## Calcium-dependent protein kinase 21 (CPK21), Arabidopsis thaliana [Q9ZSA2]

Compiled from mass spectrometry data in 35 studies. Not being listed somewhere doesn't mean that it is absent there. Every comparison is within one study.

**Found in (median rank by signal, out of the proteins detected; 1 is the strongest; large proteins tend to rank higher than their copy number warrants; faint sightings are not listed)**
leaf epidermis (Arabidopsis thaliana with Fusarium graminearum) | rank 1100 of 3600 (1 study)
whole plant | rank 1900 of 4600 (5 studies, 1100 to 3400)
leaf epidermis | rank 1800 of 3700 (1 study)
root | rank 2200 of 5700 (6 studies, 760 to 3600)
leaf | rank 1700 of 3200 (4 studies, 590 to 2300)
seedling | rank 2200 of 4700 (9 studies, middle half 1900 to 2600)
seed | rank 2900 of 7800 (1 study)
cultured cells | rank 2700 of 5100 (2 studies, 1800 to 3500)
shoot | rank 2700 of 5200 (4 studies, 1600 to 3400)

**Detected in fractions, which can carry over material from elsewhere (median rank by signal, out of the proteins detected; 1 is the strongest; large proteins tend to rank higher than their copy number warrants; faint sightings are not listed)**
cultured cells, clathrin-coated vesicles | rank 37 of 3400 (1 study)
root, plasma membrane | rank 220 of 4800 (1 study)

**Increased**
leaves of 28-day-old Arabidopsis thaliana plants | pNHP1 line vs wild type | 1.8× (n=3)
leaves of 28-day-old Arabidopsis thaliana plants | pNHP2 line vs wild type | 2.1× (n=3)
3-day-old Arabidopsis thaliana seedlings | bpg2-2 mutant vs wild type | 8.9× (n=3)
3-day-old Arabidopsis thaliana seedlings | heterozygous uS10c deletion vs wild type | 18× (n=3)
3-day-old Arabidopsis thaliana seedlings | bpg2 mutant with heterozygous uS10c deletion vs wild type | 32× (n=3)

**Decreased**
shoots of 14-day-old Arabidopsis thaliana seedlings grown on MS Gelzan plates | proUBQ10::sfGFP-MfnG (OMY-producing) vs wild type | 1.7× (n=3)

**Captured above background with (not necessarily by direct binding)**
streptavidin pull-downs from roots of Arabidopsis thaliana seedlings fed biotin | CASP1-TurboID vs cytosolic TurboID | 10× (n=3)
streptavidin pull-downs from biotin-treated rhm1-1 mutant seedlings expressing TurboID-YFP-LTI6b vs streptavidin pull-downs from biotin-treated rhm1-1 mutant seedlings without TurboID construct | TurboID-YFP-LTI6b pull-down vs untagged rhm1-1 background | 6.6× (n=3)
streptavidin pull-downs from 7-day-old Arabidopsis thaliana seedlings expressing TurboID-Venus-ROP6 vs streptavidin pull-downs from 7-day-old Arabidopsis thaliana seedlings expressing TurboID-YFP | TurboID-ROP6 pull-down vs TurboID-YFP alone, both IAA-treated | 7.1× (n=3)
miniTurbo proximity-labelling pull-downs from Arabidopsis thaliana seedlings | NRL5-miniTurbo pull-down vs promoter-only YFP-miniTurbo, both on control plates | 3× (n=6)
miniTurbo proximity-labelling pull-downs from Arabidopsis thaliana seedlings | NRL5 P335L-miniTurbo pull-down vs promoter-only YFP-miniTurbo, both on control plates | 2.5× (n=6)